Uncharacterized protein (CHLRE_02g087150v5) in Chlamydomonas reinhardtii

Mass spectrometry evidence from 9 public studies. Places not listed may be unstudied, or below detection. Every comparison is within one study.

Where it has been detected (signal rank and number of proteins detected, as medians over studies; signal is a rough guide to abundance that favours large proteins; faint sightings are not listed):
- cultured cells; no. 1900 of 3300 (8 studies, middle half 1400 to 2100)

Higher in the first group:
- very low CO2 (24 h) vs high CO2, in wild type [Chlamydomonas reinhardtii CC-4349 cells grown photoautotrophically]: 6.4x (n=6)
- very low CO2 (24 h) vs high CO2, in CP12 deletion mutant [Chlamydomonas reinhardtii CC-4349 cells grown photoautotrophically]: 2.4x (n=6)